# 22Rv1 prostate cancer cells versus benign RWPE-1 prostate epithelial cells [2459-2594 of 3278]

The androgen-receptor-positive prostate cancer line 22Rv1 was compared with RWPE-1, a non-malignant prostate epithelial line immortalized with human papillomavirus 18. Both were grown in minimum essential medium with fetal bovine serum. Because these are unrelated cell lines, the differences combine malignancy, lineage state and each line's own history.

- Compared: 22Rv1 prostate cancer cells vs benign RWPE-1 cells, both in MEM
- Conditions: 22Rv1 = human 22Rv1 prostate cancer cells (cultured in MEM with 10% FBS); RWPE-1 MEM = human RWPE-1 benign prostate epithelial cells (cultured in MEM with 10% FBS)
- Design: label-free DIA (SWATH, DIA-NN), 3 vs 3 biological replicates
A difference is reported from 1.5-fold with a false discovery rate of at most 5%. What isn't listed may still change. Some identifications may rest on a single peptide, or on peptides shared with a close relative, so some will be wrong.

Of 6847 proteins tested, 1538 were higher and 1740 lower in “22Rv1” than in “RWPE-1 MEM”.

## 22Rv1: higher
ACOT13 (Acyl-coenzyme A thioesterase 13) [Q9NPJ3]: 1.7×, 3/3 agree, q=2e-06; ARL2BP (ADP-ribosylation factor-like protein 2-binding protein) [Q9Y2Y0]: 1.7×, 3/3 agree, q=9e-05; DHX36 (ATP-dependent DNA/RNA helicase DHX36) [Q9H2U1]: 1.7×, 3/3 agree, q=8e-06; USP19 (Ubiquitin carboxyl-terminal hydrolase 19) [O94966]: 1.7×, 3/3 agree, q=0.0002; ZC3HC1 (Zinc finger C3HC-type protein 1) [Q86WB0]: 1.7×, 3/3 agree, q=2e-05; HPRT1 (Hypoxanthine-guanine phosphoribosyltransferase) [P00492]: 1.7×, 3/3 agree, q=0.0002; GFM1 (Elongation factor G, mitochondrial) [Q96RP9]: 1.7×, 3/3 agree, q=4e-06; IRF2BP1 (Interferon regulatory factor 2-binding protein 1) [Q8IU81]: 1.7×, 3/3 agree, q=0.0002; MMAA (Methylmalonic aciduria type A protein, mitochondrial) [Q8IVH4]: 1.7×, 3/3 agree, q=0.0005; FN3KRP (Ketosamine-3-kinase) [Q9HA64]: 1.7×, 3/3 agree, q=9e-06; CREG1 (Protein CREG1) [O75629]: 1.7×, 3/3 agree, q=0.02.
UAP1 (UDP-N-acetylhexosamine pyrophosphorylase) [Q16222]: 1.7×, 3/3 agree, q=2e-05; CHMP4A (Charged multivesicular body protein 4a) [Q9BY43]: 1.7×, 3/3 agree, q=0.0001; ADISSP (Adipose-secreted signaling protein) [Q9GZN8]: 1.7×, 3/3 agree, q=5e-06; RO60 (RNA-binding protein RO60) [P10155]: 1.7×, 3/3 agree, q=3e-06; COQ4 (Ubiquinone biosynthesis protein COQ4 homolog, mitochondrial) [Q9Y3A0]: 1.7×, 3/3 agree, q=0.002; P4HB (Protein disulfide-isomerase) [P07237]: 1.7×, 3/3 agree, q=2e-06; AACS (Acetoacetyl-CoA synthetase) [Q86V21]: 1.7×, 3/3 agree, q=1e-06; INPPL1 (Phosphatidylinositol 3,4,5-trisphosphate 5-phosphatase 2) [O15357]: 1.7×, 3/3 agree, q=3e-05; UBQLN4 (Ubiquilin-4) [Q9NRR5]: 1.7×, 3/3 agree, q=0.0003; ATP6V1D (V-type proton ATPase subunit D) [Q9Y5K8]: 1.7×, 3/3 agree, q=3e-05; VMA22 (Vacuolar ATPase assembly protein VMA22) [Q96NT0]: 1.7×, 3/3 agree, q=0.0008.
PGD (6-phosphogluconate dehydrogenase, decarboxylating) [P52209]: 1.7×, 3/3 agree, q=9e-07; LARP4 (La-related protein 4) [Q71RC2]: 1.7×, 3/3 agree, q=1e-05; SEC61B (Protein transport protein Sec61 subunit beta) [P60468]: 1.7×, 3/3 agree, q=2e-06; ZNF254 (Zinc finger protein 254) [O75437]: 1.7×, 3/3 agree, q=0.05; FAM20B (Glycosaminoglycan xylosylkinase) [O75063]: 1.7×, 3/3 agree, q=7e-06; UCHL5 (Ubiquitin carboxyl-terminal hydrolase isozyme L5) [Q9Y5K5]: 1.7×, 3/3 agree, q=2e-06; DCAF1 (DDB1- and CUL4-associated factor 1) [Q9Y4B6]: 1.7×, 3/3 agree, q=0.0001; RMDN1 (Regulator of microtubule dynamics protein 1) [Q96DB5]: 1.7×, 3/3 agree, q=8e-06; DNASE2 (Deoxyribonuclease-2-alpha) [O00115]: 1.7×, 3/3 agree, q=8e-05; DDX11L8 (Putative ATP-dependent DNA helicase DDX11-like protein 8) [A8MPP1]: 1.7×, 3/3 agree, q=0.009; MAGT1 (Dolichyl-diphosphooligosaccharide--protein glycosyltransferase subunit MAGT1) [Q9H0U3]: 1.7×, 3/3 agree, q=1e-05.
GRK2 (Beta-adrenergic receptor kinase 1) [P25098]: 1.7×, 3/3 agree, q=2e-05; TMEM9 (Proton-transporting V-type ATPase complex assembly regulator TMEM9) [Q9P0T7]: 1.7×, 3/3 agree, q=0.003; NT5C3B (7-methylguanosine phosphate-specific 5'-nucleotidase) [Q969T7]: 1.7×, 3/3 agree, q=3e-05; TSEN34 (tRNA-splicing endonuclease subunit Sen34) [Q9BSV6]: 1.7×, 3/3 agree, q=1e-05; GGCT (Gamma-glutamylcyclotransferase) [O75223]: 1.7×, 3/3 agree, q=1e-06; ABCF3 (ATP-binding cassette sub-family F member 3) [Q9NUQ8]: 1.7×, 3/3 agree, q=7e-06; TMF1 (TATA element modulatory factor) [P82094]: 1.7×, 3/3 agree, q=7e-06; USP33 (Ubiquitin carboxyl-terminal hydrolase 33) [Q8TEY7]: 1.7×, 3/3 agree, q=0.003; MRPL18 (Large ribosomal subunit protein uL18m) [Q9H0U6]: 1.7×, 3/3 agree, q=2e-06; OPLAH (5-oxoprolinase) [O14841]: 1.7×, 3/3 agree, q=9e-06; PAXIP1 (PAX-interacting protein 1) [Q6ZW49]: 1.7×, 3/3 agree, q=0.006.
TOR3A (Torsin-3A) [Q9H497]: 1.7×, 3/3 agree, q=0.001; CUL5 (Cullin-5) [Q93034]: 1.7×, 3/3 agree, q=3e-06; RPS11 (Small ribosomal subunit protein uS17) [P62280]: 1.7×, 3/3 agree, q=4e-06; DROSHA (Ribonuclease 3) [Q9NRR4]: 1.7×, 3/3 agree, q=0.03; BUD23 (18S rRNA (guanine-N(7))-methyltransferase) [O43709]: 1.7×, 3/3 agree, q=1e-05; DEGS1 (Sphingolipid delta(4)-desaturase DES1) [O15121]: 1.7×, 3/3 agree, q=0.0001; AP1AR (AP-1 complex-associated regulatory protein) [Q63HQ0]: 1.7×, 3/3 agree, q=0.005; ATP9B (Probable phospholipid-transporting ATPase IIB) [O43861]: 1.7×, 3/3 agree, q=0.02; LIMD1 (LIM domain-containing protein 1) [Q9UGP4]: 1.7×, 3/3 agree, q=0.04; TMED8 (Protein TMED8) [Q6PL24]: 1.7×, 3/3 agree, q=0.0003; ATRAID (All-trans retinoic acid-induced differentiation factor) [Q6UW56]: 1.7×, 3/3 agree, q=0.0005.
UCKL1 (Uridine-cytidine kinase-like 1) [Q9NWZ5]: 1.7×, 3/3 agree, q=7e-05; TSEN54 (tRNA-splicing endonuclease subunit Sen54) [Q7Z6J9]: 1.7×, 3/3 agree, q=0.0003; ALKBH4 (Alpha-ketoglutarate-dependent dioxygenase alkB homolog 4) [Q9NXW9]: 1.7×, 3/3 agree, q=0.0001; MRPL37 (Large ribosomal subunit protein mL37) [Q9BZE1]: 1.7×, 3/3 agree, q=6e-06; RPS23 (Small ribosomal subunit protein uS12) [P62266]: 1.7×, 3/3 agree, q=8e-06; PIP5K1A (Phosphatidylinositol 4-phosphate 5-kinase type-1 alpha) [Q99755]: 1.7×, 3/3 agree, q=3e-05; RXYLT1 (Ribitol-5-phosphate xylosyltransferase 1) [Q9Y2B1]: 1.7×, 3/3 agree, q=0.008; FAM111B (Serine protease FAM111B) [Q6SJ93]: 1.7×, 3/3 agree, q=0.0005; GAK (Cyclin-G-associated kinase) [O14976]: 1.7×, 3/3 agree, q=0.0001; PCK2 (Phosphoenolpyruvate carboxykinase [GTP], mitochondrial) [Q16822]: 1.7×, 3/3 agree, q=8e-07; MCAT (Malonyl-CoA-acyl carrier protein transacylase, mitochondrial) [Q8IVS2]: 1.7×, 3/3 agree, q=8e-05.
PGM3 (Phosphoacetylglucosamine mutase) [O95394]: 1.7×, 3/3 agree, q=2e-05; FLAD1 (FAD synthase) [Q8NFF5]: 1.7×, 3/3 agree, q=4e-06.

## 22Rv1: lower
ZFC3H1 (Zinc finger C3H1 domain-containing protein) [O60293]: 1.8×, 3/3 agree, q=0.01; RDH10 (Retinol dehydrogenase 10) [Q8IZV5]: 1.8×, 3/3 agree, q=0.005; PPWD1 (Peptidylprolyl isomerase domain and WD repeat-containing protein 1) [Q96BP3]: 1.8×, 3/3 agree, q=1e-06; PITRM1 (Presequence protease, mitochondrial) [Q5JRX3]: 1.8×, 3/3 agree, q=2e-06; PARD3 (Partitioning defective 3 homolog) [Q8TEW0]: 1.8×, 3/3 agree, q=5e-05; OGFR (Opioid growth factor receptor) [Q9NZT2]: 1.8×, 3/3 agree, q=5e-06; TNIP1 (TNFAIP3-interacting protein 1) [Q15025]: 1.8×, 3/3 agree, q=0.0001; ITCH (E3 ubiquitin-protein ligase Itchy homolog) [Q96J02]: 1.8×, 3/3 agree, q=2e-05; PHACTR4 (Phosphatase and actin regulator 4) [Q8IZ21]: 1.8×, 3/3 agree, q=0.001; HINT1 (Adenosine 5'-monophosphoramidase HINT1) [P49773]: 1.8×, 3/3 agree, q=3e-06; ARHGAP29 (Rho GTPase-activating protein 29) [Q52LW3]: 1.8×, 2/2 agree, q=0.01; HPDL (4-hydroxyphenylpyruvate dioxygenase-like protein) [Q96IR7]: 1.8×, 3/3 agree, q=0.0003; NADSYN1 (Glutamine-dependent NAD(+) synthetase) [Q6IA69]: 1.8×, 3/3 agree, q=0.0002; TMEM167A (Protein kish-A) [Q8TBQ9]: 1.8×, 3/3 agree, q=8e-05; LRRC20 (Leucine-rich repeat-containing protein 20) [Q8TCA0]: 1.8×, 3/3 agree, q=3e-05; DAPK3 (Death-associated protein kinase 3) [O43293]: 1.8×, 3/3 agree, q=3e-05; SLAIN2 (SLAIN motif-containing protein 2) [Q9P270]: 1.8×, 3/3 agree, q=3e-05; EMD (Emerin) [P50402]: 1.8×, 3/3 agree, q=3e-05; EMC6 (ER membrane protein complex subunit 6) [Q9BV81]: 1.8×, 3/3 agree, q=0.003.
LDHD (Probable D-lactate dehydrogenase, mitochondrial) [Q86WU2]: 1.8×, 3/3 agree, q=7e-05; POLG2 (DNA polymerase subunit gamma-2) [Q9UHN1]: 1.8×, 3/3 agree, q=0.003; CARHSP1 (Calcium-regulated heat-stable protein 1) [Q9Y2V2]: 1.8×, 3/3 agree, q=3e-05; FRY (Protein furry homolog) [Q5TBA9]: 1.8×, 3/3 agree, q=0.02; SRA1 (Steroid receptor RNA activator 1) [Q9HD15]: 1.8×, 3/3 agree, q=2e-05; CHRAC1 (Chromatin accessibility complex protein 1) [Q9NRG0]: 1.7×, 3/3 agree, q=1e-05; PTPN2 (Tyrosine-protein phosphatase non-receptor type 2) [P17706]: 1.7×, 3/3 agree, q=2e-05; CBX5 (Chromobox protein homolog 5) [P45973]: 1.7×, 3/3 agree, q=5e-06; ZMPSTE24 (CAAX prenyl protease 1 homolog) [O75844]: 1.7×, 3/3 agree, q=5e-06; CSTF2 (Cleavage stimulation factor subunit 2) [P33240]: 1.7×, 3/3 agree, q=4e-05; UNC45A (Protein unc-45 homolog A) [Q9H3U1]: 1.7×, 3/3 agree, q=3e-06; TJAP1 (Tight junction-associated protein 1) [Q5JTD0]: 1.7×, 3/3 agree, q=0.0006; ERBIN (Erbin) [Q96RT1]: 1.7×, 3/3 agree, q=8e-06; DKC1 (H/ACA ribonucleoprotein complex subunit DKC1) [O60832]: 1.7×, 3/3 agree, q=1e-06; MOCS3 (Adenylyltransferase and sulfurtransferase MOCS3) [O95396]: 1.7×, 3/3 agree, q=2e-05; RRP12 (RRP12-like protein) [Q5JTH9]: 1.7×, 3/3 agree, q=2e-06; TSPYL1 (Testis-specific Y-encoded-like protein 1) [Q9H0U9]: 1.7×, 3/3 agree, q=3e-05; LYPLA2 (Acyl-protein thioesterase 2) [O95372]: 1.7×, 3/3 agree, q=3e-06; C11orf98 (Uncharacterized protein C11orf98) [E9PRG8]: 1.7×, 3/3 agree, q=1e-05.
DOLK (Dolichol kinase) [Q9UPQ8]: 1.7×, 3/3 agree, q=0.02; POLE4 (DNA polymerase epsilon subunit 4) [Q9NR33]: 1.7×, 3/3 agree, q=0.002; CNOT8 (CCR4-NOT transcription complex subunit 8) [Q9UFF9]: 1.7×, 3/3 agree, q=0.002; UPF2 (Regulator of nonsense transcripts 2) [Q9HAU5]: 1.7×, 3/3 agree, q=4e-06; EIF2S3 (Eukaryotic translation initiation factor 2 subunit 3) [P41091]: 1.7×, 3/3 agree, q=1e-06; NIPBL (Nipped-B-like protein) [Q6KC79]: 1.7×, 3/3 agree, q=0.0001; MTSS2 (Protein MTSS 2) [Q765P7]: 1.7×, 3/3 agree, q=0.001; FUBP3 (Far upstream element-binding protein 3) [Q96I24]: 1.7×, 3/3 agree, q=7e-07; PDCD11 (Protein RRP5 homolog) [Q14690]: 1.7×, 3/3 agree, q=8e-07; TATDN1 (Deoxyribonuclease TATDN1) [Q6P1N9]: 1.7×, 3/3 agree, q=3e-06; NOL10 (Nucleolar protein 10) [Q9BSC4]: 1.7×, 3/3 agree, q=2e-05; NUMB (Protein numb homolog) [P49757]: 1.7×, 3/3 agree, q=0.0002; GNPDA2 (Glucosamine-6-phosphate deaminase 2) [Q8TDQ7]: 1.7×, 3/3 agree, q=0.0003; OSBPL11 (Oxysterol-binding protein-related protein 11) [Q9BXB4]: 1.7×, 3/3 agree, q=7e-05; CDK12 (Cyclin-dependent kinase 12) [Q9NYV4]: 1.7×, 3/3 agree, q=0.0002; FUBP1 (Far upstream element-binding protein 1) [Q96AE4]: 1.7×, 3/3 agree, q=2e-06; SAR1B (Small COPII coat GTPase SAR1B) [Q9Y6B6]: 1.7×, 3/3 agree, q=3e-05; TMEM123 (Porimin) [Q8N131]: 1.7×, 3/3 agree, q=0.0003; NMT1 (Glycylpeptide N-tetradecanoyltransferase 1) [P30419]: 1.7×, 3/3 agree, q=2e-06.
RSRC1 (Serine/Arginine-related protein 53) [Q96IZ7]: 1.7×, 2/2 agree, q=0.005; STRN (Striatin) [O43815]: 1.7×, 3/3 agree, q=3e-05; TAF4 (Transcription initiation factor TFIID subunit 4) [O00268]: 1.7×, 3/3 agree, q=0.0005; TRIM47 (E3 ubiquitin-protein ligase TRIM47) [Q96LD4]: 1.7×, 3/3 agree, q=0.0007; MARCHF5 (E3 ubiquitin-protein ligase MARCHF5) [Q9NX47]: 1.7×, 3/3 agree, q=5e-05; UTP3 (Something about silencing protein 10) [Q9NQZ2]: 1.7×, 3/3 agree, q=3e-05; LASP1 (LIM and SH3 domain protein 1) [Q14847]: 1.7×, 3/3 agree, q=8e-07; CRIPT (Cysteine-rich PDZ-binding protein) [Q9P021]: 1.7×, 3/3 agree, q=0.0006; NBEA (Neurobeachin) [Q8NFP9]: 1.7×, 3/3 agree, q=0.005; SUN1 (SUN domain-containing protein 1) [O94901]: 1.7×, 3/3 agree, q=3e-05; RCC1 (Regulator of chromosome condensation) [P18754]: 1.7×, 3/3 agree, q=5e-05.